== Pc – Pyruvate carboxylase, mitochondrial, Rattus norvegicus [P52873] ==

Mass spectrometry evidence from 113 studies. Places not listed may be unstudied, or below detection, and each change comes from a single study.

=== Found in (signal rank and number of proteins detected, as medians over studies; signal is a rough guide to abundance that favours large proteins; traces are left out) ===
• liver [rank 46 of 3300 (13 studies, middle half 37 to 91)]
• kidney tubules [rank 78 of 5900 (1 study)]
• kidney [rank 80 of 4000 (6 studies, 40 to 110)]
• glomerulus [rank 160 of 6200 (1 study)]
• cultured neuronal cells [rank 170 of 6300 (1 study)]
• cerebellar white matter [rank 160 of 4900 (1 study)]
• primary hepatocytes [rank 130 of 2200 (1 study)]
• liver microtissues [rank 87 of 880 (1 study)]
• visual cortex [rank 130 of 1900 (1 study)]
• cerebellum molecular layer [rank 220 of 5100 (1 study)]
• INS-1 cells [rank 250 of 5000 (1 study)]
• left atrium [rank 310 of 5600 (1 study)]
• neurointermediate lobe of pituitary [rank 360 of 7400 (2 studies, 360 to 370)]
• frontal cortex [rank 350 of 5800 (2 studies, 330 to 370)]
• lateral septum [rank 280 of 3800 (1 study)]
• right atrium [rank 350 of 5700 (1 study)]
• medial prefrontal cortex [rank 330 of 4500 (1 study)]
• hippocampus [rank 330 of 4200 (10 studies, middle half 280 to 470)]
• spinal dorsal horn [rank 230 of 1700 (1 study)]
• neocortex [rank 330 of 3300 (1 study)]
• oligodendrocyte precursor cells [rank 360 of 3400 (1 study)]
• medial amygdala [rank 420 of 4500 (1 study)]
• INS-1 832/13 cells [rank 370 of 3200 (1 study)]
• cochlea [rank 300 of 2000 (1 study)]
• trigeminal ganglion [rank 460 of 4800 (1 study)]
• submandibular gland [rank 460 of 4700 (1 study)]
• brain [rank 370 of 3000 (8 studies, middle half 340 to 440)]
• nucleus accumbens [rank 570 of 5900 (2 studies, 370 to 780)]
• left ventricle [rank 550 of 5400 (1 study)]
• PC12 cells [rank 460 of 3600 (3 studies, 110 to 1200)]
• bone marrow mesenchymal stromal cells [rank 660 of 7300 (1 study)]
• prostate [rank 480 of 3900 (1 study)]
• INS-1E cells [rank 650 of 6300 (2 studies, 440 to 870)]
• right ventricle [rank 560 of 3200 (2 studies, 510 to 610)]
• NR8383 macrophages [rank 370 of 1300 (1 study)]
• spinal cord [rank 760 of 5500 (4 studies, 420 to 1800)]
• Sertoli cells [rank 690 of 4400 (1 study)]
• R28 cells [rank 740 of 4200 (1 study)]
• NR8383 cells [rank 700 of 3700 (2 studies, 320 to 1100)]
• atrial cardiomyocytes [rank 810 of 4400 (1 study)]
• cortical neurons [rank 720 of 3300 (2 studies, 410 to 1000)]
• spermatocytes [rank 840 of 4300 (1 study)]
• heart left ventricle [rank 740 of 3300 (4 studies, 380 to 1400)]
• primitive heart tube [rank 1100 of 7100 (1 study)]
• cerebral cortex [rank 850 of 3900 (1 study)]
• colon [rank 590 of 1800 (1 study)]
• heart primordium [rank 1300 of 7200 (1 study)]
• heart [rank 760 of 2100 (11 studies, middle half 630 to 950)]
• spermatids [rank 1100 of 4200 (1 study)]
• skeletal muscle [rank 860 of 2600 (2 studies, 830 to 890)]
• testis [rank 940 of 3000 (4 studies, 410 to 1200)]
• thymus [rank 1100 of 3800 (1 study)]
• cardiomyocytes [rank 1100 of 3500 (4 studies, 630 to 2500)]
• ovary [rank 1000 of 2400 (1 study)]
• C6 cells [rank 820 of 1300 (1 study)]
• lung [rank 1600 of 5100 (3 studies, 1000 to 2100)]
• plantaris muscle [rank 770 of 1100 (1 study)]
• astrocytes [rank 1500 of 3700 (1 study)]
• heart ventricle [rank 1200 of 2100 (1 study)]
• muscle [rank 990 of 1400 (1 study)]
• biotube graft [rank 1100 of 1600 (1 study)]
• cardiomyocyte-neuron co-culture [rank 1400 of 2500 (1 study)]
• RCS cells [rank 1700 of 3400 (1 study)]
• cardiac fibroblasts [rank 1600 of 2800 (1 study)]
• spleen [rank 1800 of 2600 (1 study)]

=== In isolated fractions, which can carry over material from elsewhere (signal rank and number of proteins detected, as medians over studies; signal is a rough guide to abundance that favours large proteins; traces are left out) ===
• prefrontal cortex, synaptosomes [rank 82 of 1800 (1 study)]
• prefrontal cortex, cytosol [rank 76 of 1200 (2 studies)]
• hippocampus, synaptosomes [rank 120 of 2100 (1 study)]
• kidney, mitochondria [rank 76 of 810 (1 study)]
• frontal cortex, synaptosomes [rank 250 of 6700 (1 study)]
• hippocampus, synaptoneurosomes [rank 210 of 3800 (1 study)]
• outer renal cortex, depleted of abundant proteins [rank 140 of 1500 (1 study)]
• cardiomyocytes, membranes and myofilaments [rank 160 of 1500 (1 study)]
• cultured neurons, membranes [rank 220 of 2300 (1 study)]
• juxtamedullary renal cortex, depleted of abundant proteins [rank 180 of 1500 (1 study)]
• INS-1E cells, membranes [rank 460 of 9300 (1 study)]
• PC12 cells, culture medium [rank 230 of 1600 (2 studies, 120 to 340)]
• prefrontal cortex, synaptosol [rank 180 of 850 (1 study)]
• striatum, membranes [rank 290 of 2400 (1 study)]
• liver, microsomes [rank 480 of 5400 (1 study)]
• prefrontal cortex, non-synaptic mitochondria [rank 210 of 960 (1 study)]
• heart, mitochondria [rank 200 of 790 (1 study)]
• INS-1E cells, nucleus [rank 1900 of 9300 (1 study)]

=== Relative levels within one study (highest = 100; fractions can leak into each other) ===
• liver 100, kidney 84, brain 15, testis 6, down to spleen 1
• kidney 100, skeletal muscle 8, testis 5, lung 2
• kidney 100, liver 93, brain 23, testis 9
• fractions of INS-1E cells: membranes 100, whole 49, nucleus 21, cytoplasm 1

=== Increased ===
• angiotumoroid (tumor cells plus microvascular fragments) vs tumor cell spheroid [angiotumoroids of primary rat breast tumor cells co-cultured with adipose-derived microvascular fragments in low-attachment culture vs spheroids of primary rat breast tumor cells grown in low-attachment culture]: 1.8× (n=4)
• Rbm20 knockout vs wild type [ventricular heart tissue of 3-week-old rats]: 2.1× (n=8)
• 7-day myotubes vs undifferentiated myoblasts [membrane-enriched fraction of rat L6 myoblast cell line differentiated into myotubes]: 1.6× (n=3)
• ZSF1 obese HFpEF vs WKY control [liver of rats]: 1.5× (n=5)
• ATG5 knockout vs wild type [rat PC12 cells (total cell lysate)]: 2.1× (n=3)

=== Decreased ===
• VAMP7 knockout vs wild type [secreted proteins in the culture medium of rat PC12 cells]: 5.4× (n=3)

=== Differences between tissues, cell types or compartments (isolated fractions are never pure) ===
• brain vs liver [Rattus norvegicus]: 4× lower (n=3)
• cytoplasm vs total lysate [Rattus norvegicus INS-1E cells]: 54× lower (n=3)
• membrane fraction vs total lysate [Rattus norvegicus INS-1E cells]: 1.7× higher (n=3)
• nucleus vs total lysate [Rattus norvegicus INS-1E cells]: 2.4× lower (n=3)
• kidney vs lung [Rattus norvegicus]: 67× higher (n=8, technical repeats)
• tubules vs glomeruli, after ex vivo perifusion [Rattus norvegicus]: 2.5× higher (n=3)
• left atrium vs left ventricle [heart tissue of rats]: 1.8× higher (n=3)
• liver vs brain [Rattus norvegicus]: 6.3× higher (n=8, technical repeats)
• lung vs kidney [Rattus norvegicus]: 50× lower (n=4)
• skeletal muscle vs liver, both fresh frozen [Rattus norvegicus]: 23× lower (n=4)
• leg muscle vs kidney [Rattus norvegicus]: 12× lower (n=4)
• testis vs liver, both fresh frozen [Rattus norvegicus]: 17× lower (n=4)
• testis vs kidney [Rattus norvegicus]: 19× lower (n=4)
• testis vs liver [Rattus norvegicus]: 7.5× lower (n=3)

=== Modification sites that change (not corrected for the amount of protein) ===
• K992 succinylation (P52873): chronic sleep deprivation vs sham [hippocampus of adult rats]: 47× higher (n=3)